B4galnt1 (Beta-1,4 N-acetylgalactosaminyltransferase 1) in Rattus norvegicus [Q10468]

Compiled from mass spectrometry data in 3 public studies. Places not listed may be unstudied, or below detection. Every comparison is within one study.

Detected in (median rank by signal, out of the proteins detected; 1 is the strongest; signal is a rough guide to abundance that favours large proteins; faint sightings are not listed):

- spermatocytes | no. 3000 of 4300 (1 study)
- neurointermediate lobe of pituitary | no. 5300 of 7800 (1 study)

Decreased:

- rat INS-1E insulinoma cells | thapsigargin 200 nM (16 h) vs untreated | 1.8× (n=2)
- rat INS-1E insulinoma cells | thapsigargin 200 nM (24 h) vs untreated | 1.8× (n=2)